Title: FABP4 Fatty acid-binding protein, adipocyte in Equus caballus [A0A3Q2L425]

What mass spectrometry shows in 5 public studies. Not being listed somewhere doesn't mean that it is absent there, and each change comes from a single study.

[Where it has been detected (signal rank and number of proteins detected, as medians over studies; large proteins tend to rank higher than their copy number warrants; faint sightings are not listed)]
• left atrium	#210 of 3100 (3 studies, 210 to 230)
• left ventricle	#240 of 3600 (2 studies, 190 to 290)
• right ventricle	#290 of 4600 (1 study)
• right atrium	#280 of 3900 (2 studies, 210 to 350)
• deep digital flexor tendon	#450 of 3900 (1 study)
• superficial digital flexor tendon	#590 of 4600 (1 study)
• common digital extensor tendon	#650 of 3800 (1 study)
• articular cartilage	#720 of 3000 (1 study)

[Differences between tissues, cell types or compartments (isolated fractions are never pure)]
• deep digital flexor tendon vs common digital extensor tendon, in Equus caballus: 1.7× higher (n=19)